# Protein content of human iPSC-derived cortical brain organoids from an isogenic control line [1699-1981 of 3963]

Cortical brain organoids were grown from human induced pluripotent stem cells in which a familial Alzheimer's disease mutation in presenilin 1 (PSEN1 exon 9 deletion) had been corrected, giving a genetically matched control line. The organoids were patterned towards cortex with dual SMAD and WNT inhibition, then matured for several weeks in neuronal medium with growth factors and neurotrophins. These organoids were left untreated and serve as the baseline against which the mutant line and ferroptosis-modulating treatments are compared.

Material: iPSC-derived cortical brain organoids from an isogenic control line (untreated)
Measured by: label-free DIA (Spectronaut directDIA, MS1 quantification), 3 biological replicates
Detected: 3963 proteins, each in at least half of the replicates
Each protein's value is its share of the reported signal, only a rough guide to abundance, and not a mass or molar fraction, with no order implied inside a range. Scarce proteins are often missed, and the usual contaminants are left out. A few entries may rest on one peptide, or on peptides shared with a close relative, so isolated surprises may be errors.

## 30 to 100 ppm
ABI2, Abl interactor 2 [Q9NYB9]
ACACA, Acetyl-CoA carboxylase 1 [Q13085]
ACBD3, Golgi resident protein GCP60 [Q9H3P7]
ACOT8, Acyl-coenzyme A thioesterase 8 [O14734]
ACTL6B, Actin-like protein 6B [O94805]
ADAMTS3, A disintegrin and metalloproteinase with thrombospondin motifs 3 [O15072]
ADAR, Double-stranded RNA-specific adenosine deaminase [P55265]
ADGRG1, Adhesion G-protein coupled receptor G1 [Q9Y653]
ADPGK, ADP-dependent glucokinase [Q9BRR6]
ADPRS, ADP-ribosylhydrolase ARH3 [Q9NX46]
ADSL, Adenylosuccinate lyase [P30566]
ADSS2, Adenylosuccinate synthetase isozyme 2 [P30520]
AFDN, Afadin [P55196]
AFG3L2, Mitochondrial inner membrane m-AAA protease component AFG3L2 [Q9Y4W6]
AGO1, Protein argonaute-1 [Q9UL18]
AGO3, Protein argonaute-3 [Q9H9G7]
AGPAT1, 1-acyl-sn-glycerol-3-phosphate acyltransferase alpha [Q99943]
AHNAK2, Protein AHNAK2 [Q8IVF2]
AIDA, Axin interactor, dorsalization-associated protein [Q96BJ3]
AIFM1, Apoptosis-inducing factor 1, mitochondrial [O95831]
AKR1C1, Aldo-keto reductase family 1 member C1 [Q04828]
ALKBH5, RNA demethylase ALKBH5 [Q6P6C2]
AP3M2, AP-3 complex subunit mu-2 [P53677]
APAF1, Apoptotic protease-activating factor 1 [O14727]
APP, Amyloid-beta precursor protein [P05067]
ARSB, Arylsulfatase B [P15848]
ASMTL, Probable bifunctional dTTP/UTP pyrophosphatase/methyltransferase protein [O95671]
ATAD1, Outer mitochondrial transmembrane helix translocase [Q8NBU5]
ATAD3A, ATPase family AAA domain-containing protein 3A [Q9NVI7]
ATP2B4, Plasma membrane calcium-transporting ATPase 4 [P23634]
ATP6V1C1, V-type proton ATPase subunit C 1 [P21283]
ATP9A, Probable phospholipid-transporting ATPase IIA [O75110]
ATPAF2, ATP synthase mitochondrial F1 complex assembly factor 2 [Q8N5M1]
BCAS2, Pre-mRNA-splicing factor SPF27 [O75934]
BLMH, Bleomycin hydrolase [Q13867]
BPGM, Bisphosphoglycerate mutase [P07738]
BRD4, Bromodomain-containing protein 4 [O60885]
BRIX1, Ribosome biogenesis protein BRX1 homolog [Q8TDN6]
BRK1, Protein BRICK1 [Q8WUW1]
C11orf68, UPF0696 protein C11orf68 [Q9H3H3]
CA2, Carbonic anhydrase 2 [P00918]
CACNA2D2, Voltage-dependent calcium channel subunit alpha-2/delta-2 [Q9NY47]
CAD, Multifunctional protein CAD [P27708]
CADM4, Cell adhesion molecule 4 [Q8NFZ8]
CAMK1D, Calcium/calmodulin-dependent protein kinase type 1D [Q8IU85]
CASP3, Caspase-3 [P42574]
CD59, CD59 glycoprotein [P13987]
CDC42BPB, Serine/threonine-protein kinase MRCK beta [Q9Y5S2]
CDK11B, Cyclin-dependent kinase 11B [P21127]
CDK5, Cyclin-dependent kinase 5 [Q00535]
CDS2, Phosphatidate cytidylyltransferase 2 [O95674]
CELF1, CUGBP Elav-like family member 1 [Q92879]
CERS1, Ceramide synthase 1 [P27544]
CFL2, Cofilin-2 [Q9Y281]
CHERP, Calcium homeostasis endoplasmic reticulum protein [Q8IWX8]
CHLSN, Protein cholesin [Q9BRJ6]
CHMP1A, Charged multivesicular body protein 1a [Q9HD42]
CHMP4B, Charged multivesicular body protein 4b [Q9H444]
CHMP6, Charged multivesicular body protein 6 [Q96FZ7]
CHMP7, Charged multivesicular body protein 7 [Q8WUX9]
CHORDC1, Cysteine and histidine-rich domain-containing protein 1 [Q9UHD1]
CMBL, Carboxymethylenebutenolidase homolog [Q96DG6]
COL6A1, Collagen alpha-1(VI) chain [P12109]
COLGALT1, Procollagen galactosyltransferase 1 [Q8NBJ5]
CP, Ceruloplasmin [P00450]
CPE, Carboxypeptidase E [P16870]
CPSF3, Cleavage and polyadenylation specificity factor subunit 3 [Q9UKF6]
CPVL, Probable serine carboxypeptidase CPVL [Q9H3G5]
CRAT, Carnitine O-acetyltransferase [P43155]
CRYL1, Lambda-crystallin homolog [Q9Y2S2]
CRYZL1, Quinone oxidoreductase-like protein 1 [O95825]
CSRP2, Cysteine and glycine-rich protein 2 [Q16527]
CTNNBL1, Beta-catenin-like protein 1 [Q8WYA6]
CTR9, RNA polymerase-associated protein CTR9 homolog [Q6PD62]
CTSC, Dipeptidyl peptidase 1 [P53634]
CYB5A, Cytochrome b5 [P00167]
DCUN1D5, DCN1-like protein 5 [Q9BTE7]
DDT, D-dopachrome decarboxylase [P30046]
DENR, Density-regulated protein [O43583]
DGUOK, Deoxyguanosine kinase, mitochondrial [Q16854]
DNAJB1, DnaJ homolog subfamily B member 1 [P25685]
DNPH1, 5-hydroxymethyl-dUMP N-hydrolase [O43598]
ECI1, Enoyl-CoA delta isomerase 1, mitochondrial [P42126]
EFCAB5, EF-hand calcium-binding domain-containing protein 5 [A4FU69]
EIF3L, Eukaryotic translation initiation factor 3 subunit L [Q9Y262]
EIF4B, Eukaryotic translation initiation factor 4B [P23588]
EIF4H, Eukaryotic translation initiation factor 4H [Q15056]
EIF5B, Eukaryotic translation initiation factor 5B [O60841]
EMC2, ER membrane protein complex subunit 2 [Q15006]
EMC6, ER membrane protein complex subunit 6 [Q9BV81]
EPHB2, Ephrin type-B receptor 2 [P29323]
EPHX1, Epoxide hydrolase 1 [P07099]
FAH, Fumarylacetoacetase [P16930]
FAHD2A, Oxaloacetate tautomerase FAHD2A, mitochondrial [Q96GK7]
FBXO22, F-box only protein 22 [Q8NEZ5]
FLOT1, Flotillin-1 [O75955]
FLOT2, Flotillin-2 [Q14254]
FMR1, Fragile X messenger ribonucleoprotein 1 [Q06787]
FSD1L, FSD1-like protein [Q9BXM9]
G3BP2, Ras GTPase-activating protein-binding protein 2 [Q9UN86]
GALE, UDP-glucose 4-epimerase [Q14376]
GALK1, Galactokinase [P51570]
GAP43, Neuromodulin [P17677]
GBA1, Lysosomal acid glucosylceramidase [P04062]
GCDH, Glutaryl-CoA dehydrogenase, mitochondrial [Q92947]
GCN1, Stalled ribosome sensor GCN1 [Q92616]
GDAP1L1, Ganglioside-induced differentiation-associated protein 1-like 1 [Q96MZ0]
GDF11, Growth/differentiation factor 11 [O95390]
GMPPB, Mannose-1-phosphate guanylyltransferase catalytic subunit beta [Q9Y5P6]
GNAI1, Guanine nucleotide-binding protein G(i) subunit alpha-1 [P63096]
GPD2, Glycerol-3-phosphate dehydrogenase, mitochondrial [P43304]
GPR89A/GPR89B, Golgi pH regulator A [B7ZAQ6]
GSDME, Gasdermin-E [O60443]
GSPT1, Eukaryotic peptide chain release factor GTP-binding subunit ERF3A [P15170]
GSTA4, Glutathione S-transferase A4 [O15217]
GTF2F1, General transcription factor IIF subunit 1 [P35269]
GTPBP1, GTP-binding protein 1 [O00178]
GTPBP4, GTP-binding protein 4 [Q9BZE4]
GYS1, Glycogen [starch] synthase, muscle [P13807]
H2AC20/H2AC18, Histone H2A type 2-C [Q16777]
HDAC6, Protein deacetylase HDAC6 [Q9UBN7]
HEBP2, Heme-binding protein 2 [Q9Y5Z4]
HGS, Hepatocyte growth factor-regulated tyrosine kinase substrate [O14964]
HK2, Hexokinase-2 [P52789]
HRAS, GTPase HRas [P01112]
HSPA12A, Heat shock 70 kDa protein 12A [O43301]
IRF2BP1, Interferon regulatory factor 2-binding protein 1 [Q8IU81]
ITSN1, Intersectin-1 [Q15811]
IVD, Isovaleryl-CoA dehydrogenase, mitochondrial [P26440]
KDSR, 3-ketodihydrosphingosine reductase [Q06136]
KIF21A, Kinesin-like protein KIF21A [Q7Z4S6]
KPNA1, Importin subunit alpha-5 [P52294]
LAP3, Cytosol aminopeptidase [P28838]
LGALS3BP, Galectin-3-binding protein [Q08380]
LIG3, DNA ligase 3 [P49916]
LMAN2L, VIP36-like protein [Q9H0V9]
LPCAT1, Lysophosphatidylcholine acyltransferase 1 [Q8NF37]
LRPAP1, Alpha-2-macroglobulin receptor-associated protein [P30533]
LUC7L, Putative RNA-binding protein Luc7-like 1 [Q9NQ29]
LZIC, Protein LZIC [Q8WZA0]
MAN2B1, Lysosomal alpha-mannosidase [O00754]
MARK1, Serine/threonine-protein kinase MARK1 [Q9P0L2]
MCM5, DNA replication licensing factor MCM5 [P33992]
MGST3, Glutathione S-transferase 3, mitochondrial [O14880]
MRPL1, Large ribosomal subunit protein uL1m [Q9BYD6]
MT-CYB, Cytochrome b [P00156]
MYO6, Unconventional myosin-VI [Q9UM54]
NANS, N-acetylneuraminate-9-phosphate synthase [Q9NR45]
NARS2, Asparaginyl-tRNA synthetase [Q96I59]
NAT10, RNA cytidine acetyltransferase [Q9H0A0]
NAT14, Probable N-acetyltransferase 14 [Q8WUY8]
NCDN, Neurochondrin [Q9UBB6]
NDRG1, Protein NDRG1 [Q92597]
NDUFA12, NADH dehydrogenase [ubiquinone] 1 alpha subcomplex subunit 12 [Q9UI09]
NDUFA4, Cytochrome c oxidase subunit NDUFA4 [O00483]
NDUFAF4, NADH dehydrogenase [ubiquinone] 1 alpha subcomplex assembly factor 4 [Q9P032]
NDUFB1, NADH dehydrogenase [ubiquinone] 1 beta subcomplex subunit 1 [O75438]
NDUFB10, NADH dehydrogenase [ubiquinone] 1 beta subcomplex subunit 10 [O96000]
NDUFB8, NADH dehydrogenase [ubiquinone] 1 beta subcomplex subunit 8, mitochondrial [O95169]
NDUFB9, NADH dehydrogenase [ubiquinone] 1 beta subcomplex subunit 9 [Q9Y6M9]
NHP2, H/ACA ribonucleoprotein complex subunit 2 [Q9NX24]
NIFK, MKI67 FHA domain-interacting nucleolar phosphoprotein [Q9BYG3]
NOL9, Polynucleotide 5'-hydroxyl-kinase NOL9 [Q5SY16]
NRBP1, Nuclear receptor-binding protein [Q9UHY1]
NRM, Nurim [Q8IXM6]
NSG2, Neuronal vesicle trafficking-associated protein 2 [Q9Y328]
NUP133, Nuclear pore complex protein Nup133 [Q8WUM0]
NUP155, Nuclear pore complex protein Nup155 [O75694]
NUP210, Nuclear pore membrane glycoprotein 210 [Q8TEM1]
NUP62, Nuclear pore glycoprotein p62 [P37198]
NUP85, Nuclear pore complex protein Nup85 [Q9BW27]
OCIAD1, OCIA domain-containing protein 1 [Q9NX40]
ORM1/ORM2, Alpha-1-acid glycoprotein 1 [P02763]
PACSIN2, Protein kinase C and casein kinase substrate in neurons protein 2 [Q9UNF0]
PBXIP1, Pre-B-cell leukemia transcription factor-interacting protein 1 [Q96AQ6]
PDLIM5, PDZ and LIM domain protein 5 [Q96HC4]
PFAS, Phosphoribosylformylglycinamidine synthase [O15067]
PFDN2, Prefoldin subunit 2 [Q9UHV9]
PGAP1, GPI inositol-deacylase [Q75T13]
PGM2, Phosphopentomutase [Q96G03]
PHF5A, PHD finger-like domain-containing protein 5A [Q7RTV0]
PIGS, GPI-anchor transamidase component PIGS [Q96S52]
PIGU, GPI-anchor transamidase component PIGU [Q9H490]
PIN1, Peptidyl-prolyl cis-trans isomerase NIMA-interacting 1 [Q13526]
PITRM1, Presequence protease, mitochondrial [Q5JRX3]
PKLR, Pyruvate kinase PKLR [P30613]
PLCG1, 1-phosphatidylinositol 4,5-bisphosphate phosphodiesterase gamma-1 [P19174]
PLOD1, Procollagen-lysine,2-oxoglutarate 5-dioxygenase 1 [Q02809]
PLP1, Myelin proteolipid protein [P60201]
PLPPR1, Phospholipid phosphatase-related protein type 1 [Q8TBJ4]
PLTP, Phospholipid transfer protein [P55058]
PLXNB2, Plexin-B2 [O15031]
PNP, Purine nucleoside phosphorylase [P00491]
PPAT, Amidophosphoribosyltransferase [Q06203]
PPME1, Protein phosphatase methylesterase 1 [Q9Y570]
PPP1R21, Protein phosphatase 1 regulatory subunit 21 [Q6ZMI0]
PPP6C, Serine/threonine-protein phosphatase 6 catalytic subunit [O00743]
PPT1, Palmitoyl-protein thioesterase 1 [P50897]
PREB, Guanine nucleotide-exchange factor SEC12 [Q9HCU5]
PREPL, Prolyl endopeptidase-like [Q4J6C6]
PRKACB, cAMP-dependent protein kinase catalytic subunit beta [P22694]
PRPF38B, Pre-mRNA-splicing factor 38B [Q5VTL8]
PSMD5, 26S proteasome non-ATPase regulatory subunit 5 [Q16401]
PSMF1, Proteasome inhibitor PI31 subunit [Q92530]
PSMG2, Proteasome assembly chaperone 2 [Q969U7]
PTPN23, Tyrosine-protein phosphatase non-receptor type 23 [Q9H3S7]
PTRH2, Peptidyl-tRNA hydrolase 2, mitochondrial [Q9Y3E5]
QPRT, Nicotinate-nucleotide pyrophosphorylase [carboxylating] [Q15274]
RAB3B, Ras-related protein Rab-3B [P20337]
RAB6C, Ras-related protein Rab-6C [Q9H0N0]
RBFOX2, RNA binding protein fox-1 homolog 2 [O43251]
RBM15B, Putative RNA-binding protein 15B [Q8NDT2]
RETREG2, Reticulophagy regulator 2 [Q8NC44]
RPIA, Ribose-5-phosphate isomerase [P49247]
RPL36A, Large ribosomal subunit protein eL42 [P83881]
RPS21, Small ribosomal subunit protein eS21 [P63220]
RPS23, Small ribosomal subunit protein uS12 [P62266]
RPS28, Small ribosomal subunit protein eS28 [P62857]
RPS6KA3, Ribosomal protein S6 kinase alpha-3 [P51812]
RRAS2, Ras-related protein R-Ras2 [P62070]
RTRAF, RNA transcription, translation and transport factor protein [Q9Y224]
SARM1, NAD(+) hydrolase SARM1 [Q6SZW1]
SEC61G, Protein transport protein Sec61 subunit gamma [P60059]
SELENOH, Selenoprotein H [Q8IZQ5]
SEPTIN10, Septin-10 [Q9P0V9]
SERBP1, SERPINE1 mRNA-binding protein 1 [Q8NC51]
SERPINB6, Serpin B6 [P35237]
SF3B6, Splicing factor 3B subunit 6 [Q9Y3B4]
SH3GL1, Endophilin-A2 [Q99961]
SH3PXD2B, SH3 and PX domain-containing protein 2B [A1X283]
SIGMAR1, Sigma non-opioid intracellular receptor 1 [Q99720]
SLC35A4, SLC35A4 upstream open reading frame protein [L0R6Q1]
SLC7A5, Large neutral amino acids transporter small subunit 1 [Q01650]
SLIRP, SRA stem-loop-interacting RNA-binding protein, mitochondrial [Q9GZT3]
SMAD2, Mothers against decapentaplegic homolog 2 [Q15796]
SMAP1, Stromal membrane-associated protein 1 [Q8IYB5]
SMC1A, Structural maintenance of chromosomes protein 1A [Q14683]
SNX1, Sorting nexin-1 [Q13596]
SNX2, Sorting nexin-2 [O60749]
SOD2, Superoxide dismutase [Mn], mitochondrial [P04179]
SORD, Sorbitol dehydrogenase [Q00796]
SPIN1, Spindlin-1 [Q9Y657]
SRC, Proto-oncogene tyrosine-protein kinase Src [P12931]
SRGAP2, SLIT-ROBO Rho GTPase-activating protein 2 [O75044]
SRP54, Signal recognition particle subunit SRP54 [P61011]
SRSF12, Serine/arginine-rich splicing factor 12 [Q8WXF0]
SSBP2/SSBP3, Single-stranded DNA-binding protein 2 [P81877]
STAM, Signal transducing adapter molecule 1 [Q92783]
STARD3NL, STARD3 N-terminal-like protein [O95772]
STOM, Stomatin [P27105]
STRN3, Striatin-3 [Q13033]
STUB1, E3 ubiquitin-protein ligase CHIP [Q9UNE7]
SYT5, Synaptotagmin-5 [O00445]
TBL2, Transducin beta-like protein 2 [Q9Y4P3]
THOP1, Thimet oligopeptidase [P52888]
TIA1, Cytotoxic granule associated RNA binding protein TIA1 [P31483]
TIMM44, Mitochondrial import inner membrane translocase subunit TIM44 [O43615]
TMEM254, Transmembrane protein 254 [Q8TBM7]
TMOD2, Tropomodulin-2 [Q9NZR1]
TMOD3, Tropomodulin-3 [Q9NYL9]
TP53I11, Tumor protein p53-inducible protein 11 [O14683]
TRAPPC3, Trafficking protein particle complex subunit 3 [O43617]
TRNT1, CCA tRNA nucleotidyltransferase 1, mitochondrial [Q96Q11]
TSG101, Tumor susceptibility gene 101 protein [Q99816]
UBE2O, (E3-independent) E2 ubiquitin-conjugating enzyme [Q9C0C9]
UBE2Z, Ubiquitin-conjugating enzyme E2 Z [Q9H832]
UBTF, Nucleolar transcription factor 1 [P17480]
UQCC1, Ubiquinol-cytochrome c reductase complex assembly factor 1 [Q9NVA1]
UQCRB, Cytochrome b-c1 complex subunit 7 [P14927]
URM1, Ubiquitin-related modifier 1 [Q9BTM9]
UROD, Uroporphyrinogen decarboxylase [P06132]
USP10, Ubiquitin carboxyl-terminal hydrolase 10 [Q14694]
USP39, Ubiquitin carboxyl-terminal hydrolase 39 [Q53GS9]
VMA21, Vacuolar ATPase assembly integral membrane protein VMA21 [Q3ZAQ7]
VPS26A, Vacuolar protein sorting-associated protein 26A [O75436]
VPS45, Vacuolar protein sorting-associated protein 45 [Q9NRW7]
WDR18, WD repeat-containing protein 18 [Q9BV38]
WDR37, WD repeat-containing protein 37 [Q9Y2I8]
WIPI2, WD repeat domain phosphoinositide-interacting protein 2 [Q9Y4P8]
XXYLT1, Xyloside xylosyltransferase 1 [Q8NBI6]
YTHDC1, YTH domain-containing protein 1 [Q96MU7]
ZNF326, DBIRD complex subunit ZNF326 [Q5BKZ1]
ZPR1, Zinc finger protein ZPR1 [O75312]